== apcs, Pentraxin family member in Danio rerio ==

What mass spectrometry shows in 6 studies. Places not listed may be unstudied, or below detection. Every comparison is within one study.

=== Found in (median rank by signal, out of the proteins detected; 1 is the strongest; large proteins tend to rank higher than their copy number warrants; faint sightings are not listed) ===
- eye	#240 of 2700 (1 study)
- sperm	#730 of 4700 (1 study)
- heart atrium	#330 of 830 (1 study)
- testis	#410 of 1100 (1 study)
- liver	#1200 of 3000 (2 studies, 280 to 2000)
- larva	#2400 of 6000 (1 study)